== 3-Hydroxyhippuric acid ==

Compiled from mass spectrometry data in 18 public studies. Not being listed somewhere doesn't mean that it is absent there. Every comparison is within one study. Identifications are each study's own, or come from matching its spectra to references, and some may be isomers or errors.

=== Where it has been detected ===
blood plasma (Homo sapiens) [10 studies]
blood serum (Homo sapiens) [4 studies]
urine (Homo sapiens) [4 studies]
blood serum (Homo sapiens with Plasmodium falciparum) [1 study]
kidney (Homo sapiens) [1 study]
liver (Macaca fascicularis) [1 study]
hepatic portal vein serum (Macaca fascicularis) [1 study]
cecal contents (Mus musculus) [1 study]
cecal contents (Mus musculus with Eggerthella lenta) [1 study]
large intestine contents (Mus musculus) [1 study]
large intestine contents (Mus musculus with Eggerthella lenta) [1 study]
small intestine contents (Mus musculus) [1 study]
small intestine contents (Mus musculus with Eggerthella lenta) [1 study]
kidney (Mus musculus) [1 study]
blood serum (Mus musculus) [1 study]
blood plasma (Rattus norvegicus) [1 study]

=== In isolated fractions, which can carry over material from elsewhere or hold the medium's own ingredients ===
cultured cells, culture medium (Eggerthella lenta) [1 study]

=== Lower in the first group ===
cecal ligation and puncture sepsis (24 h) vs sham, both given 12C-serine [kidney of adult mice]: 6× (n=4)

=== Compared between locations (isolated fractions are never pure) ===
ccRCC tumour vs adjacent normal kidney, both sampled intraoperatively in vivo [Homo sapiens]: 16× lower (n=5)